# Proteins in the plasma membrane fraction of mouse EO771 LM2 breast cancer cells with Pcsk9 knockdown, BSA-treated (1 to 208 of 3340)

EO771 is a mouse mammary carcinoma line, and LM2 is a derivative selected for its ability to colonise the lung. PCSK9 is a secreted protein that binds LDL-family receptors such as LDLR and LRP1 and sends them for lysosomal degradation. In these cells the endogenous Pcsk9 was knocked down by shRNA. As the control arm of an experiment testing exogenous PCSK9, the cells were given bovine serum albumin for 24 hours, and a plasma membrane fraction was then isolated with a commercial kit and analysed by label-free DIA.

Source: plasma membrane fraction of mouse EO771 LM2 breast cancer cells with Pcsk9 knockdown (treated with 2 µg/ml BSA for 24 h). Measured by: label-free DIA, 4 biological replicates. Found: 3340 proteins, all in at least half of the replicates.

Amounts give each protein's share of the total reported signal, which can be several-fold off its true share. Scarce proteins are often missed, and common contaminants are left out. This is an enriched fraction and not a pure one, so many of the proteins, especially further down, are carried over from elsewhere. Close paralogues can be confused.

| rank | gene name | name | amount (%) | known location |
| --- | --- | --- | --- | --- |
| 1 | Actg1 | Actin, cytoplasmic 2 | 3.4 | cytoplasm and cytoskeleton |
| 2 | Ahnak | AHNAK nucleoprotein (desmoyokin) | 1.8 |  |
| 3 | Hsp90ab1 | Heat shock protein HSP 90-beta | 1.7 | cytoplasm and melanosome |
| 4 | Anxa2 | Annexin A2 | 1.5 | secreted and extracellular space |
| 5 | Hspa8 | Heat shock cognate 71 kDa protein | 1.4 | cytoplasm and melanosome |
| 6 | Gapdh | Glyceraldehyde-3-phosphate dehydrogenase | 0.93 | cytoplasm and cytosol |
| 7 | Atp1a1 | Sodium/potassium-transporting ATPase subunit alpha-1 | 0.9 | cell membrane and basolateral cell membrane |
| 8 | Cfl1 | Cofilin-1 | 0.79 | nucleus and cytoplasm |
| 9 | Actb | Actin, cytoplasmic 1 | 0.76 |  |
| 10 | Tuba4a | Tubulin alpha-4A chain | 0.74 | cytoplasm and cytoskeleton |
| 11 | Tubb5 | Tubulin beta-5 chain | 0.74 | cytoplasm and cytoskeleton |
| 12 | Tubb4b | Tubulin beta-4B chain | 0.73 | cytoplasm and cytoskeleton |
| 13 | Slc16a3 | Monocarboxylate transporter 4 | 0.72 | cell membrane and basolateral cell membrane |
| 14 | Ywhaz | 14-3-3 protein zeta/delta | 0.69 | cytoplasm and melanosome |
| 15 | Tuba1a | Tubulin alpha-1A chain | 0.61 | cytoplasm and cytoskeleton |
| 16 | Acta2 | Actin, aortic smooth muscle | 0.61 | cytoplasm and cytoskeleton |
| 17 | Actn4 | Alpha-actinin-4 | 0.55 | nucleus and cytoplasm |
| 18 | Ldha | L-lactate dehydrogenase A chain | 0.55 | cytoplasm |
| 19 | Gnb2 | Guanine nucleotide-binding protein G(I)/G(S)/G(T) subunit beta-2 | 0.54 | cytoplasm and perinuclear region |
| 20 | Rap1a | Ras-related protein Rap-1A | 0.52 | cell membrane and cell junction |
| 21 | Hsp90b1 | Endoplasmin | 0.51 | endoplasmic reticulum and sarcoplasmic reticulum lumen |
| 22 | Slc3a2 | Amino acid transporter heavy chain SLC3A2 | 0.5 | apical cell membrane and cell membrane |
| 23 | Gnai2 | Guanine nucleotide-binding protein G(i) subunit alpha-2 | 0.49 | cytoplasm and cytoskeleton |
| 24 | Lgals1 | Galectin-1 | 0.48 | secreted and extracellular space |
| 25 | Rtn4 | Reticulon-4 | 0.46 | endoplasmic reticulum and cell membrane |
| 26 | Pkm | Pyruvate kinase PKM | 0.45 | cytoplasm and nucleus |
| 27 | Itgb1 | Integrin beta-1 | 0.45 | cell membrane and cell projection |
| 28 | Slc7a5 | Large neutral amino acids transporter small subunit 1 | 0.43 | apical cell membrane and cell membrane |
| 29 | Rab6a | Ras-related protein Rab-6A | 0.42 | Golgi and cytoplasmic vesicle |
| 30 | Slc16a1 | Monocarboxylate transporter 1 | 0.42 | cell membrane and basolateral cell membrane |
| 31 | Myo18a | Unconventional myosin-XVIIIa | 0.42 | Golgi and cytoplasm |
| 32 | S100a10 | Protein S100-A10 | 0.41 |  |
| 33 | Bsg | Basigin | 0.41 | cell membrane and photoreceptor inner segment |
| 34 | Gnb1 | Guanine nucleotide-binding protein G(I)/G(S)/G(T) subunit beta-1 | 0.4 |  |
| 35 | Hspa5 | Endoplasmic reticulum chaperone BiP | 0.38 | endoplasmic reticulum and melanosome |
| 36 | Eef1a1 | Elongation factor 1-alpha 1 | 0.37 | cytoplasm and nucleus |
| 37 | Phgdh | D-3-phosphoglycerate dehydrogenase | 0.35 |  |
| 38 | Hsp90aa1 | Heat shock protein HSP 90-alpha | 0.34 | nucleus and cytoplasm |
| 39 | Gng12 | Guanine nucleotide-binding protein G(I)/G(S)/G(O) subunit gamma-12 | 0.34 | cell membrane |
| 40 | Pdia3 | Protein disulfide-isomerase A3 | 0.33 | endoplasmic reticulum and melanosome |
| 41 | Emb | Embigin | 0.32 | cell membrane and synapse |
| 42 | Cavin1 | Caveolae-associated protein 1 | 0.32 | membrane and caveola |
| 43 | Ywhae | 14-3-3 protein epsilon | 0.32 | nucleus and cytoplasm |
| 44 | Ppia | Peptidyl-prolyl cis-trans isomerase A | 0.32 | cytoplasm and secreted |
| 45 | Clta | Clathrin light chain | 0.31 |  |
| 46 | Rps27a | Ubiquitin-ribosomal protein eS31 fusion protein | 0.31 | cytoplasm and nucleus |
| 47 | Cltc | Clathrin heavy chain 1 | 0.31 | cytoplasmic vesicle membrane and membrane |
| 48 | Nomo1 | BOS complex subunit NOMO1 | 0.29 | endoplasmic reticulum |
| 49 | Rdx | Radixin | 0.28 | cell membrane and cytoplasm |
| 50 | Tpm1 | Tropomyosin alpha-1 chain | 0.28 | cytoplasm and cytoskeleton |
| 51 | Flna | Filamin-A | 0.28 | cytoplasm and cell cortex |
| 52 | Actn1 | Alpha-actinin-1 | 0.27 | cytoplasm and cytoskeleton |
| 53 | Gnas | Guanine nucleotide-binding protein G(s) subunit alpha isoforms short | 0.27 | cell membrane |
| 54 | S100a6 | Protein S100-A6 | 0.27 | nucleus and cytoplasm |
| 55 | Anxa1 | Annexin A1 | 0.27 | nucleus and cytoplasm |
| 56 | Eno1 | Alpha-enolase | 0.27 | cytoplasm and cell membrane |
| 57 | Myl12b | Myosin regulatory light chain 12B | 0.27 |  |
| 58 | Cd63 | CD63 antigen | 0.27 | cell membrane and lysosome |
| 59 | Cct8 | T-complex protein 1 subunit theta | 0.27 | cytoplasm and cytoskeleton |
| 60 | Rab13 | Ras-related protein Rab-13 | 0.25 | cell membrane and cytoplasmic vesicle membrane |
| 61 | Cav1 | Caveolin-1 | 0.25 | Golgi and cell membrane |
| 62 | Tagln2 | Transgelin-2 | 0.25 |  |
| 63 | Slc29a1 | Equilibrative nucleoside transporter 1 | 0.25 | basolateral cell membrane and apical cell membrane |
| 64 | Rab5c | Ras-related protein Rab-5C | 0.25 | cell membrane and early endosome membrane |
| 65 | Lamp1 | Lysosome-associated membrane glycoprotein 1 | 0.24 | lysosome and endosome membrane |
| 66 | Serpinh1 | Serpin H1 | 0.24 | endoplasmic reticulum |
| 67 | Myh9 | Myosin-9 | 0.24 | cytoplasm and cytoskeleton |
| 68 | Hnrnpm | Heterogeneous nuclear ribonucleoprotein M | 0.23 | nucleus |
| 69 | Slc2a1 | Solute carrier family 2, facilitated glucose transporter member 1 | 0.23 | cell membrane and photoreceptor inner segment |
| 70 | Ptma | Prothymosin alpha | 0.23 | nucleus |
| 71 | Pfn1 | Profilin-1 | 0.22 | cytoplasm and cytoskeleton |
| 72 | Dnph1 | 5-hydroxymethyl-dUMP N-hydrolase | 0.22 | cytoplasm and nucleus |
| 73 | Ywhaq | 14-3-3 protein theta | 0.22 | cytoplasm |
| 74 | Bst2 | Bone marrow stromal antigen 2 | 0.22 | Golgi and cell membrane |
| 75 | H2-K1 | H-2 class I histocompatibility antigen, K-B alpha chain | 0.22 | membrane |
| 76 | Hspd1 | 60 kDa heat shock protein, mitochondrial | 0.22 | mitochondrion |
| 77 | Aldoa | Fructose-bisphosphate aldolase A | 0.21 | cytoplasm and myofibril |
| 78 | Tubb2a | Tubulin beta-2A chain | 0.21 | cytoplasm and cytoskeleton |
| 79 | Rpl13 | Large ribosomal subunit protein eL13 | 0.21 | cytoplasm |
| 80 | Eef2 | Elongation factor 2 | 0.21 | cytoplasm and nucleus |
| 81 | Msn | Moesin | 0.21 | cell membrane and cytoplasm |
| 82 | Eif4a1 | Eukaryotic initiation factor 4A-I | 0.21 | cytoplasm and perinuclear region |
| 83 | Ifitm3 | Interferon-induced transmembrane protein 3 | 0.21 | cell membrane and late endosome membrane |
| 84 | Atp1b3 | Sodium/potassium-transporting ATPase subunit beta-3 | 0.21 | apical cell membrane and basolateral cell membrane |
| 85 | Calm1/Calm2/Calm3 | Calmodulin-1 | 0.21 | cytoplasm and cytoskeleton |
| 86 | Itga5 | Integrin alpha-5 | 0.21 | cell membrane and cell junction |
| 87 | Tpm3 | Tropomyosin alpha-3 chain | 0.21 |  |
| 88 | Gng5 | Guanine nucleotide-binding protein G(I)/G(S)/G(O) subunit gamma-5 | 0.21 | cell membrane |
| 89 | Cct3 | T-complex protein 1 subunit gamma | 0.2 | cytoplasm |
| 90 | Gcn1 | Stalled ribosome sensor GCN1 | 0.2 | cytoplasm |
| 91 | H2-D1 | H-2 class I histocompatibility antigen, D-K alpha chain | 0.2 |  |
| 92 | Epb41l2 | Band 4.1-like protein 2 | 0.19 | cytoplasm and cytoskeleton |
| 93 | Pcbp2 | Poly(rC)-binding protein 2 | 0.19 | nucleus and cytoplasm |
| 94 | Actbl2 | Beta-actin-like protein 2 | 0.19 | cytoplasm and cytoskeleton |
| 95 | Gm20390 | Nucleoside diphosphate kinase | 0.19 |  |
| 96 | Epha2 | Ephrin type-A receptor 2 | 0.19 | cell membrane and cell projection |
| 97 | Ywhag | 14-3-3 protein gamma | 0.18 | cytoplasm and cytosol |
| 98 | Cd44 | CD44 antigen | 0.18 | cell membrane and cell projection |
| 99 | Eef1g | Elongation factor 1-gamma | 0.18 |  |
| 100 | Tfrc | Transferrin receptor protein 1 | 0.17 | cell membrane and melanosome |
| 101 | Eef1d | Elongation factor 1-delta | 0.17 |  |
| 102 | S100a11 | Protein S100-A11 | 0.17 | cytoplasm and nucleus |
| 103 | Cct4 | T-complex protein 1 subunit delta | 0.17 | cytoplasm and melanosome |
| 104 | Tpi1 | Triosephosphate isomerase | 0.17 | cytoplasm |
| 105 | Ap2b1 | AP-2 complex subunit beta | 0.17 | cell membrane and membrane |
| 106 | Gsn | Gelsolin | 0.16 | cytoplasm and cytoskeleton |
| 107 | Ncl | Nucleolin | 0.16 | nucleus and nucleolus |
| 108 | Prdx1 | Peroxiredoxin-1 | 0.16 | cytoplasm |
| 109 | Ywhab | 14-3-3 protein beta/alpha | 0.16 | cytoplasm and melanosome |
| 110 | Rac1 | Ras-related C3 botulinum toxin substrate 1 | 0.16 | cell membrane and melanosome |
| 111 | Atp5f1b | ATP synthase F(1) complex catalytic subunit beta, mitochondrial | 0.16 | mitochondrion |
| 112 | Canx | Calnexin | 0.16 | endoplasmic reticulum and mitochondrion |
| 113 | Rpl27a | Large ribosomal subunit protein uL15 | 0.16 | cytoplasm |
| 114 | Vdac1 | Voltage-dependent anion-selective channel protein 1 | 0.15 |  |
| 115 | Slc7a1 | High affinity cationic amino acid transporter 1 | 0.15 | cell membrane |
| 116 | Itga6 | Integrin alpha-6 | 0.15 | cell membrane |
| 117 | Sntb2 | Beta-2-syntrophin | 0.15 | membrane and cytoplasmic vesicle |
| 118 | Rpl7 | Large ribosomal subunit protein uL30 | 0.15 | cytoplasm |
| 119 | Ube2n | Ubiquitin-conjugating enzyme E2 N | 0.15 | nucleus and cytoplasm |
| 120 | Gstp1 | Glutathione S-transferase P 1 | 0.15 | cytoplasm and mitochondrion |
| 121 | Set | Protein SET | 0.15 | cytoplasm and cytosol |
| 122 | Pdia6 | Protein disulfide-isomerase A6 | 0.15 |  |
| 123 | Atp5f1a | ATP synthase F(1) complex subunit alpha, mitochondrial | 0.15 | mitochondrion and cell membrane |
| 124 | Itm2b | Integral membrane protein 2B | 0.15 | Golgi and cell membrane |
| 125 | Rps14 | Small ribosomal subunit protein uS11 | 0.15 | cytoplasm and nucleus |
| 126 | Rps3 | Small ribosomal subunit protein uS3 | 0.15 | cytoplasm and nucleus |
| 127 | Calr | Calreticulin | 0.14 | endoplasmic reticulum and cytoplasm |
| 128 | Rab7a | Ras-related protein Rab-7a | 0.14 | cytoplasmic vesicle and phagosome membrane |
| 129 | Gnai3 | Guanine nucleotide-binding protein G(i) subunit alpha-3 | 0.14 | cytoplasm and cell membrane |
| 130 | Rpl30 | Large ribosomal subunit protein eL30 | 0.14 | cytoplasm |
| 131 | Ywhah | 14-3-3 protein eta | 0.14 | cytoplasm |
| 132 | Myo1c | Unconventional myosin-Ic | 0.14 | cytoplasm and nucleus |
| 133 | Rpl4 | Large ribosomal subunit protein uL4 | 0.14 | cytoplasm |
| 134 | Npm1 | Nucleophosmin | 0.14 | nucleus and nucleolus |
| 135 | Pvr | Poliovirus receptor | 0.14 |  |
| 136 | Cdc42 | Cell division control protein 42 homolog | 0.14 | cell membrane and midbody |
| 137 | Ap2a1 | AP-2 complex subunit alpha-1 | 0.13 | cell membrane and membrane |
| 138 | Tln1 | Talin-1 | 0.13 | cell projection and ruffle membrane |
| 139 | Myadm | Myeloid-associated differentiation marker | 0.13 | membrane |
| 140 | Rack1 | Small ribosomal subunit protein RACK1 | 0.13 | cell membrane and cytoplasm |
| 141 | Farp1 | FERM, ARHGEF and pleckstrin domain-containing protein 1 | 0.13 | cell membrane and synapse |
| 142 | Tcp1 | T-complex protein 1 subunit alpha | 0.13 | cytoplasm and cytosol |
| 143 | Dstn | Destrin | 0.13 |  |
| 144 | Cct2 | T-complex protein 1 subunit beta | 0.13 | cytoplasm |
| 145 | Capg | Macrophage-capping protein | 0.13 |  |
| 146 | Rpl14 | Large ribosomal subunit protein eL14 | 0.13 | cytoplasm |
| 147 | Rab14 | Ras-related protein Rab-14 | 0.13 | recycling endosome and early endosome membrane |
| 148 | Rras | Ras-related protein R-Ras | 0.12 | cell membrane |
| 149 | Cct7 | T-complex protein 1 subunit eta | 0.12 | cytoplasm |
| 150 | Ptges | Prostaglandin E synthase | 0.12 | membrane and cytoplasm |
| 151 | Nt5e | 5'-nucleotidase | 0.12 | cell membrane |
| 152 | Nptn | Neuroplastin | 0.12 | cell membrane and postsynaptic density |
| 153 | H4c1 | Histone H4 | 0.12 | nucleus and chromosome |
| 154 | Cd9 | CD9 antigen | 0.12 | cell membrane and membrane |
| 155 | Ptk7 | Inactive tyrosine-protein kinase 7 | 0.12 | membrane and cell junction |
| 156 | Actr2 | Actin-related protein 2 | 0.12 | cytoplasm and cytoskeleton |
| 157 | Slc25a3 | Solute carrier family 25 member 3 | 0.12 | mitochondrion |
| 158 | Rpsa | Small ribosomal subunit protein uS2 | 0.12 | cell membrane and cytoplasm |
| 159 | Vcp | Transitional endoplasmic reticulum ATPase | 0.12 | cytoplasm and cytosol |
| 160 | Atp2b1 | Plasma membrane calcium-transporting ATPase 1 | 0.12 | cell membrane and basolateral cell membrane |
| 161 | Stom | Stomatin | 0.12 | cell membrane and cytoplasm |
| 162 | Psmd1 | 26S proteasome non-ATPase regulatory subunit 1 | 0.12 |  |
| 163 | Arf3/Arf1 | ADP-ribosylation factor 3 | 0.12 | Golgi and cytoplasm |
| 164 | Rab11a | Ras-related protein Rab-11A | 0.11 | cell membrane and endosome membrane |
| 165 | Hnrnpk | Heterogeneous nuclear ribonucleoprotein K | 0.11 | cytoplasm and nucleus |
| 166 | Rpl18 | Large ribosomal subunit protein eL18 | 0.11 | cytoplasm and cytosol |
| 167 | Rps8 | Small ribosomal subunit protein eS8 | 0.11 | cytoplasm and membrane |
| 168 | Rpl28 | Large ribosomal subunit protein eL28 | 0.11 | cytoplasm |
| 169 | Iqgap1 | Ras GTPase-activating-like protein IQGAP1 | 0.11 | cell membrane and nucleus |
| 170 | Ahsa1 | Activator of 90 kDa heat shock protein ATPase homolog 1 | 0.11 | cytoplasm and cytosol |
| 171 | Myof | Myoferlin | 0.11 | cell membrane and nucleus |
| 172 | Ap2m1 | AP-2 complex subunit mu | 0.11 | cell membrane and membrane |
| 173 | Slc6a6 | Sodium- and chloride-dependent taurine transporter | 0.11 | cell membrane |
| 174 | Rpl6 | Large ribosomal subunit protein eL6 | 0.11 | cytoplasm and cytosol |
| 175 | Anxa5 | Annexin A5 | 0.11 |  |
| 176 | Rps18 | Small ribosomal subunit protein uS13 | 0.11 | cytoplasm |
| 177 | Vamp3 | Vesicle-associated membrane protein 3 | 0.11 | early endosome membrane and recycling endosome membrane |
| 178 | Snap23 | Synaptosomal-associated protein 23 | 0.11 | cell membrane and synapse |
| 179 | Dlg1 | Disks large homolog 1 | 0.11 | cell membrane and basolateral cell membrane |
| 180 | Pgam1 | Phosphoglycerate mutase 1 | 0.11 |  |
| 181 | Rab1b | Ras-related protein Rab-1B | 0.11 | cytoplasm and membrane |
| 182 | Hspe1 | 10 kDa heat shock protein, mitochondrial | 0.1 | mitochondrion |
| 183 | Arpc4 | Actin-related protein 2/3 complex subunit 4 | 0.1 | cytoplasm and cytoskeleton |
| 184 | Lgals3 | Galectin-3 | 0.1 | cytoplasm and nucleus |
| 185 | Ppp2ca | Serine/threonine-protein phosphatase 2A catalytic subunit alpha isoform | 0.1 | cytoplasm and nucleus |
| 186 | Chmp4b | Charged multivesicular body protein 4b | 0.1 | cytoplasm and cytosol |
| 187 | Iap | IgE-binding protein | 0.1 |  |
| 188 | Rps28 | Small ribosomal subunit protein eS28 | 0.1 | cytoplasm and cytosol |
| 189 | Capzb | F-actin-capping protein subunit beta | 0.1 |  |
| 190 | Fkbp1a | Peptidyl-prolyl cis-trans isomerase FKBP1A | 0.1 | cytoplasm and cytosol |
| 191 | Baiap2 | BAR/IMD domain-containing adapter protein 2 | 0.099 | cytoplasm and membrane |
| 192 | Stip1 | Stress-induced-phosphoprotein 1 | 0.099 | cytoplasm and nucleus |
| 193 | Plp2 | Proteolipid protein 2 | 0.099 | membrane |
| 194 | Actr3 | Actin-related protein 3 | 0.098 | cytoplasm and cytoskeleton |
| 195 | Hspa4 | Heat shock 70 kDa protein 4 | 0.098 |  |
| 196 | Anpep | Aminopeptidase N | 0.097 | cell membrane |
| 197 | Txn | Thioredoxin | 0.097 | nucleus and cytoplasm |
| 198 | Rab1a | Ras-related protein Rab-1A | 0.097 | Golgi and endoplasmic reticulum |
| 199 | Slc38a2 | Sodium-coupled neutral amino acid symporter 2 | 0.097 | cell membrane |
| 200 | Rplp2 | Large ribosomal subunit protein P2 | 0.097 |  |
| 201 | St13 | Hsc70-interacting protein | 0.095 | cytoplasm |
| 202 | Arhgdia | Rho GDP-dissociation inhibitor 1 | 0.095 | cytoplasm |
| 203 | Ppp1cb | Serine/threonine-protein phosphatase PP1-beta catalytic subunit | 0.095 | cytoplasm and nucleus |
| 204 | Pgk1 | Phosphoglycerate kinase 1 | 0.093 | cytoplasm and cytosol |
| 205 | Rap2b | Ras-related protein Rap-2b | 0.093 | recycling endosome membrane |
| 206 | Tubb6 | Tubulin beta-6 chain | 0.092 | cytoplasm and cytoskeleton |
| 207 | Smpdl3b | Acid sphingomyelinase-like phosphodiesterase 3b | 0.092 | secreted and cell membrane |
| 208 | Cct5 | T-complex protein 1 subunit epsilon | 0.091 | cytoplasm and cytoskeleton |

Many of the most abundant proteins are plasma membrane transporters and adhesion proteins: the Na+/K+-ATPase alpha-1 subunit, the lactate transporters MCT4 and MCT1 with their partners basigin and embigin, the amino acid transporter pair SLC3A2–SLC7A5, and integrin beta-1. Cytoskeletal and cytosolic proteins (actins, tubulins, HSP90, GAPDH) and ER chaperones (BiP, endoplasmin, PDIA3) are also near the top. The fraction is therefore enriched for membrane proteins but is not pure.